**MSMEG_3855 Lipoprotein, Mycolicibacterium smegmatis**

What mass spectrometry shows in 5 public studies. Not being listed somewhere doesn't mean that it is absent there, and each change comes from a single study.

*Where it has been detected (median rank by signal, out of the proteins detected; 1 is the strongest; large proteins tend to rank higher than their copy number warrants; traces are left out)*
cultured cells	#1700 of 3600 (5 studies, 620 to 2500)

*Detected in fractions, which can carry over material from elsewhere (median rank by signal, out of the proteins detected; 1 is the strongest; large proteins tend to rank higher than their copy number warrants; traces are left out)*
cultured cells, ribosomes	#840 of 3100 (1 study)

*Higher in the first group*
riboflavin supplementation vs none — Mycolicibacterium smegmatis wild-type cells grown to mid-log phase in 7H9 medium — 3.2× (n=3)